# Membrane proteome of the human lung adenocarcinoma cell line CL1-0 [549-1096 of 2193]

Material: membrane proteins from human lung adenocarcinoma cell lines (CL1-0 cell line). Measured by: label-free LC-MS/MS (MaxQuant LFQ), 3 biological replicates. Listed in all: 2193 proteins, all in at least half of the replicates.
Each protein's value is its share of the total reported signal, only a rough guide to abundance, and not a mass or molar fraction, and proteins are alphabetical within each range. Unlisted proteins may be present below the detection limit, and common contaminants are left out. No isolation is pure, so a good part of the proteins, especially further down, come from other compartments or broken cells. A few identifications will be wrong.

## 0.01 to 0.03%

• AAAS
• ABCD1
• ABHD12
• ABHD6
• ACAD11
• ACAD9
• ACAT1
• ACLY
• ACO2
• ACSL1
• ACTN4
• ADAM10
• ADAM17
• AGPAT2
• AGPAT5
• AHCY
• AKAP1
• ALDH18A1
• ALDH7A1
• ALDOA
• ALG10/ALG10B
• ALG12
• ALG2
• ALG3
• ALG8
• ALYREF
• AMFR
• ANKLE2
• ANXA11
• ANXA4
• AP2A1
• AP2M1
• APOE
• APOL2
• APOO
• APOOL
• APP
• ARF4
• ARL6IP5
• ARL8A
• ARMC10
• ATL2
• ATP11A
• ATP11B
• ATP11C
• ATP13A2
• ATP13A3
• ATP1A3
• ATP1B1
• ATP2C1
• ATP5F1D
• ATP6AP2
• ATP6V0D1
• ATP7A
• BAK1
• BCAM
• BET1
• BLTP2
• BRI3BP
• C6orf120
• CALHM5
• CALM1
• CALU
• CAMLG
• CAPN1
• CAV1
• CCN2
• CCT2
• CCT5
• CCT6A
• CCT7
• CD151
• CD36
• CD47
• CD81
• CELSR1
• CEMIP2
• CEPT1
• CISD1
• CKMT1A
• CLCN3
• CLCN5
• CLCN6
• CLDND1
• CLPTM1
• CNP
• CNTNAP1
• COA3
• COLGALT1
• COPA
• COX20
• COX5B
• COX7A2
• COX7A2L
• CPNE3
• CPNE8
• CSE1L
• CSNK1G3
• CTNND1
• CYB5A
• CYFIP1
• CYRIB
• DAG1
• DAGLB
• DARS1
• DBN1
• DCAKD
• DDX3X/DDX3Y
• DDX5
• DEGS1
• DERL2
• DGAT1
• DHX30
• DNAJA1
• DNAJB11
• DNAJC1
• DNAJC13
• DNAJC19
• DNAJC5
• DOLPP1
• ECH1
• ECI2
• EDC4
• EFR3A
• EGFR
• EI24
• EIF3A
• ELMOD2
• EMC4
• ENPP1
• ENPP4
• EPHB4
• EPRS1
• ERBB2
• ERG28
• ERGIC2
• ERP29
• EXD2
• F11R
• FADS3
• FAM234A
• FLVCR1
• FNDC3A
• FNDC3B
• FRRS1
• FUS
• FZD2/FZD7
• GAA
• GCN1
• GDPD1
• GGH
• GHDC
• GLUD1/GLUD2
• GNPAT
• GOLGA7
• GOLGB1
• GOLIM4
• GOSR2
• GOT2
• GPAT4
• GPR107
• GPX8
• GRAMD1A
• H1-4/H1-2/H1-3
• H3C1/H3-3A/H3C15/…
• HADHB
• HCCS
• HEXB
• HIBCH
• HIGD1A/HIGD1C
• HIP1
• HLA-C
• HMOX1
• HNRNPA0
• HNRNPA1/HNRNPA1L2
• HNRNPA2B1
• HNRNPA3
• HSD17B10
• HSD17B7
• HSDL1
• HSPB1
• HSPE1
• HSPH1
• ICMT
• IFITM3/IFITM2/IFITM1
• IGF2BP1
• INSR
• IPO5
• IQGAP1
• ITGA3
• ITGB5
• ITPR1
• ITPR3
• JAM3
• KARS1
• KDELR1
• KIAA0319L
• KRT19
• LARS1
• LBR
• LDHA
• LDLR
• LEMD2
• LGALS1
• LMBRD1
• LPCAT2
• LPCAT3
• LPCAT4
• LPGAT1
• LRRC1
• LRRC8C
• LRRC8D
• LRRC8E
• LSR
• LYN
• MAGEA4
• MAOA
• MAP1LC3B/MAP1LC3B2
• MARCHF5
• MARS1
• MATR3
• MAVS
• MBLAC2
• MCU
• MFN1
• MFSD10
• MFSD12
• MFSD8
• MICA
• MPC2
• MPV17
• MPZL1
• MRPL18
• MRPL2
• MRPL23
• MRPL44
• MRPL47
• MRPS34
• MRPS5
• MSMO1
• MSN
• MT-CYB
• MT-ND1
• MTFP1
• MTOR
• MYBBP1A
• MYOF
• NAT14
• NBAS
• NCEH1
• NCR3LG1
• NDUFA11
• NDUFA12
• NDUFA4
• NDUFAF4
• NDUFB1
• NDUFB11
• NDUFB3
• NDUFB5
• NDUFB6
• NDUFB8
• NDUFC2/NDUFC2-KCTD14
• NDUFS1
• NDUFS2
• NIPA1
• NME3
• NOTCH2
• NPTN
• NRAS
• NSF
• NUCB2
• OCLN
• OGFOD3
• OXA1L
• PALM3
• PANX1
• PBXIP1
• PCK2
• PDCD6IP
• PEX12
• PEX13
• PEX16
• PGAM5
• PGK1
• PHGDH
• PIEZO1
• PIGO
• PIGU
• PIP4P2
• PLD3
• PLIN3
• PLOD1
• PLPP2
• PLXNA1
• POMGNT2
• POMK
• PPIA
• PPP2R1A
• PPT1
• PRAF2
• PRDX1
• PRDX4
• PROCR
• PSEN1
• PTBP1
• PTDSS2
• PTPRG
• PXMP2
• PXMP4
• QARS1
• QPCTL
• RAB27A
• RAB29
• RAB31
• RAB35
• RAB39B
• RAB3A
• RAB4A
• RAB5B
• RAB9A
• RACK1
• RAN
• RAP1A/RAP1B
• RARS1
• RBMX/RBMXL1
• RCN1
• REEP6
• RER1
• RETREG3
• RFT1
• RHOA
• RHOG
• RMND1
• RPL11
• RPL28
• RPL31
• RPL34
• RPL35
• RPL35A
• RPL5
• RPLP2
• RPS11
• RPS15A
• RPS17
• RPS19
• RPS20
• RPS23
• RPS25
• RPS26/RPS26P11
• RPS3A
• RPS6
• RPSA
• RRAS2
• RRBP1
• RTN2
• SCAP
• SCARB1
• SCD
• SCFD1
• SCO1
• SCO2
• SDHC
• SDHD
• SDK2
• SEC61B
• SEC62
• SEMA4C
• SERBP1
• SEZ6L2
• SF3B1
• SFPQ
• SFXN3
• SLC11A2
• SLC12A9
• SLC15A4
• SLC25A19
• SLC25A20
• SLC25A4
• SLC26A6
• SLC30A7
• SLC35F2
• SLC35F6
• SLC39A3
• SLC44A1
• SLC46A1
• SLC5A3
• SLC6A9
• SLC7A6
• SLC9A1
• SLC9A6
• SND1
• SNRPD1
• SORT1
• SPCS1
• SPRYD7
• SPTAN1
• SPTBN1
• SPTLC2
• SQLE
• SQOR
• STARD3NL
• STIM1
• STX10
• STX16
• STX3
• STX6
• STXBP2
• STXBP3
• SYVN1
• TCP1
• TEX264
• TIMM23/TIMM23B
• TIMM29
• TIMM44
• TIMMDC1
• TLCD1
• TLN1
• TM9SF3
• TMED4
• TMED7/TICAM2
• TMEM106B
• TMEM126A
• TMEM135
• TMEM161A
• TMEM165
• TMEM245
• TMEM30A
• TMEM38B
• TMEM41A
• TMEM41B
• TMEM63B
• TMEM70
• TMEM87A
• TMPO
• TMPPE
• TNFRSF10A
• TOMM20
• TOMM5
• TOMM7
• TOR1AIP2
• TPBG
• TPP1
• TRABD
• TUBB2B/TUBB2A
• UBAC2
• UFSP2
• UGGT1
• UQCRB
• USE1
• USP30
• VANGL1
• VAT1
• VEZT
• VPS35
• VTI1B
• XPO1
• XPR1
• XRCC5
• XRCC6
• YIPF6

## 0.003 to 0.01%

• AARS1
• ABCA3
• ABCC10
• ABCC5
• ABCD4
• ACACA
• ALG11
• AP2A2
• ARL1
• ARL15
• ARMCX3
• ATP6V1A
• CAND1
• CAPN5
• CLDN3
• CLN3
• COPB1
• DDX17
• EMC10
• EMC2
• EPB41L2
• ERBIN
• ERGIC3
• FAM3C
• FAM8A1
• FBL
• FKBP11
• FLNB
• G3BP1
• GALNT2
• GART
• GNAQ
• GNS
• GTF2I
• HNRNPH1/HNRNPH2
• HNRNPL
• IGSF3
• IL27RA
• ILF3
• MAN2A1
• MRPL21
• MT-ND2
• NDUFB9
• NONO
• OSTC
• PABPC1
• PCYOX1L
• PDCD6
• PDHA1/PDHA2
• PFN1
• PI4KA
• PLD1
• PLGRKT
• PRCP
• PSAP
• PTCD3
• RAB13
• RAB23
• RPL23A
• RPS14
• RSPRY1
• SCP2
• SLC25A32
• SLC27A1
• SLC29A3
• SLC2A6
• SLC33A1
• SLC39A6
• SLC49A4
• SNRPB/SNRPN
• SNRPD3
• SPRY4
• STK11IP
• TDRKH
• TMED1
• TMEM104
• TMEM11
• TMEM131
• TMEM259
• TMEM63A
• TMEM9
• TMEM94
• TMUB1
• TPI1
• TVP23B/TVP23C
• TXNDC5
• TYW1/TYW1B
• ZW10